== Protein content of cultured mouse OT-I CD8 T cells after 24 h CD3 re-stimulation (1 to 219 of 3738) ==

CD8 T cells were isolated from spleens of OT-I mice carrying Cas9, primed with CD3 and CD28 antibodies, transduced with a non-targeting control guide RNA and expanded in IL-2, IL-7 and IL-15. They were then re-stimulated for 24 h on plate-bound CD3 antibody and analysed as whole-cell lysates. OT-I T cells carry a transgenic receptor that recognises an ovalbumin peptide, which lets tumour cells expressing ovalbumin serve as targets.

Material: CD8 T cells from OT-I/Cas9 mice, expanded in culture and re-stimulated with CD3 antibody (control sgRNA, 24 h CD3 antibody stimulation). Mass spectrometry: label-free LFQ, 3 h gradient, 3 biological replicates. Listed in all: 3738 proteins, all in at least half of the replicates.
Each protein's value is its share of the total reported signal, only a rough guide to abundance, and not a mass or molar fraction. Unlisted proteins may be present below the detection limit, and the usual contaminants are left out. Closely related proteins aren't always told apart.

* Vim: 3.1%
* Actg1: 3%
* Hspa8: 1.8%
* H4c1: 1.7%
* H2bc18: 1.4%
* Eno1: 1.4%
* Gzmb: 1.4%
* Aldoa: 1.3%
* Myh9: 1.3%
* H3c2: 0.99%
* Ppia: 0.98%
* Ncl: 0.97%
* Gapdh: 0.93%
* H1-3: 0.93%
* Pkm: 0.88%
* Hspa5: 0.82%
* Eef1a1: 0.81%
* Hsp90ab1: 0.78%
* H2ax: 0.75%
* Pgk1: 0.71%
* Rps3a: 0.57%
* Eef2: 0.55%
* Hnrnpa2b1: 0.54%
* Npm1: 0.53%
* Pdia3: 0.52%
* Cfl1: 0.5%
* Msn: 0.49%
* Hnrnpa3: 0.48%
* Lgals1: 0.48%
* Tpi1: 0.44%
* Rpl13: 0.44%
* Hspd1: 0.44%
* Tpm3: 0.43%
* Coro1a: 0.42%
* Lcp1: 0.41%
* Hnrnpu: 0.39%
* Ywhaz: 0.37%
* Hsp90b1: 0.36%
* Rps19: 0.36%
* Rps4x: 0.35%
* Tkt: 0.33%
* Rpl4: 0.33%
* Eif5a: 0.33%
* Tmsb10: 0.32%
* Pabpc1: 0.32%
* Hsp90aa1: 0.31%
* Hmgb2: 0.31%
* Rpl3: 0.31%
* Rps11: 0.31%
* Tln1: 0.31%
* Pgam1: 0.3%
* Hnrnpm: 0.3%
* Hnrnpa1: 0.3%
* Lmnb1: 0.3%
* Pfn1: 0.29%
* Rpl7a: 0.29%
* Hspa9: 0.29%
* Hnrnpk: 0.29%
* Vcp: 0.29%
* Rpl5: 0.29%
* H2ac12/Hist1h2af/H2ac25/…: 0.29%
* Atp5f1a: 0.29%
* Nme1: 0.29%
* Tubb4b: 0.28%
* Rpl8: 0.28%
* H1-2: 0.28%
* Tagln2: 0.27%
* Rpl6: 0.27%
* Calm3/Calm2/Calm1: 0.27%
* Plec: 0.27%
* H1-5: 0.27%
* Rps8: 0.27%
* Rps6: 0.26%
* Rpl26: 0.26%
* Rps3: 0.25%
* Ddx5: 0.25%
* Ldha: 0.25%
* Lgals3: 0.24%
* Rps18: 0.24%
* Ptma: 0.23%
* Hmgb1: 0.23%
* Rplp2: 0.23%
* Hspe1: 0.23%
* Rpl7: 0.22%
* Serbp1: 0.22%
* Sfpq: 0.22%
* Rps9: 0.22%
* Rpl14: 0.22%
* Stip1: 0.22%
* Rpl11: 0.22%
* Rpl10/Rpl10l: 0.21%
* Rps2: 0.21%
* Hnrnpab: 0.21%
* Sod1: 0.21%
* Gzma: 0.21%
* Atp5f1b: 0.21%
* P4hb: 0.2%
* Rps20: 0.2%
* Rpl12: 0.2%
* Pa2g4: 0.2%
* H1-1: 0.19%
* Pcbp1: 0.19%
* Hist2h2aa1/H2ac20: 0.19%
* Rpl17: 0.19%
* Rpl32: 0.19%
* Rpl27: 0.19%
* Anxa6: 0.19%
* Nono: 0.19%
* Hnrnpc: 0.18%
* Anxa2: 0.18%
* Calr: 0.18%
* Rpl10a: 0.18%
* Eif3a: 0.17%
* Ybx1: 0.17%
* Tpm4: 0.17%
* Tuba1c: 0.17%
* Rpl30: 0.17%
* Rpl19: 0.17%
* Cct3: 0.17%
* Phgdh: 0.17%
* Cap1: 0.17%
* Rpl24: 0.17%
* Tpr: 0.16%
* Rpl34: 0.16%
* Ddx21: 0.16%
* Rpl15: 0.16%
* Prdx1: 0.16%
* Rpl28: 0.16%
* Slc25a5: 0.16%
* Eif4a1: 0.16%
* Hspa4: 0.16%
* Tubb5: 0.16%
* Lmna: 0.15%
* Myl6: 0.15%
* Mdh2: 0.15%
* Actn4: 0.15%
* Actc1/Acta1/Actg2/…: 0.15%
* Cct2: 0.15%
* Ezr: 0.15%
* Rps17: 0.15%
* Rpl35a: 0.15%
* Rps7: 0.15%
* H1-4: 0.15%
* Thy1: 0.14%
* Rpl18: 0.14%
* Rps13: 0.14%
* Gzmc: 0.14%
* Cct8: 0.14%
* Arhgdia: 0.14%
* Rps12: 0.14%
* Hnrnpf: 0.14%
* Rpl29: 0.14%
* Sh3bgrl3: 0.14%
* Hnrnpd: 0.14%
* Rpl35: 0.14%
* Rps16: 0.14%
* Rps14: 0.14%
* Cct4: 0.13%
* Tmsb4x: 0.13%
* Hnrnpl: 0.13%
* Rpl23: 0.13%
* Mif: 0.13%
* Cct5: 0.13%
* Rpl27a: 0.13%
* Lsp1: 0.13%
* Rps5: 0.13%
* Nme2: 0.13%
* Rpl18a: 0.13%
* Rps28: 0.13%
* Hcls1: 0.13%
* Rps25: 0.12%
* Eef1d: 0.12%
* Txn: 0.12%
* Syncrip: 0.12%
* Ppib: 0.12%
* Rpl23a: 0.12%
* Hnrnpa0: 0.12%
* Snd1: 0.12%
* Rpl21: 0.12%
* Pdia4: 0.12%
* Ptprc: 0.11%
* Gimap4: 0.11%
* Rpl22: 0.11%
* Fbl: 0.11%
* Eprs1: 0.11%
* Pdcd6ip: 0.11%
* Rpl13a: 0.11%
* Cct6a: 0.11%
* Ran: 0.11%
* Rbmxl1: 0.11%
* Eef1g: 0.11%
* Rpl9: 0.11%
* Septin7: 0.11%
* Rps23: 0.11%
* Arhgdib: 0.11%
* Anp32a: 0.1%
* Rpl31: 0.1%
* Rac2: 0.1%
* Mybbp1a: 0.1%
* Khsrp: 0.1%
* Psme1: 0.1%
* Tmprss13: 0.1%
* Cnbp: 0.1%
* Rpsa: 0.099%
* Numa1: 0.099%
* Rps21: 0.099%
* Gpi: 0.097%
* Ranbp1: 0.096%
* Fasn: 0.095%
* Hint1: 0.095%
* Ssb: 0.093%
* Sub1: 0.093%
* Rps15a: 0.093%
* Rps27a: 0.093%
* Tpt1: 0.091%
* Park7: 0.091%
* Stmn1: 0.09%
* Rpl37: 0.09%
* Rpl36a: 0.09%

Granzyme B, the serine protease that cytotoxic T cells deliver into target cells, ranks among the most abundant proteins alongside vimentin, cytoplasmic actin and histones. Glycolytic enzymes such as enolase, aldolase, GAPDH, pyruvate kinase and phosphoglycerate kinase are also prominent, in line with the glycolytic metabolism of activated effector T cells. Leukocyte cytoskeletal proteins such as coronin-1A and plastin-2 are also near the top.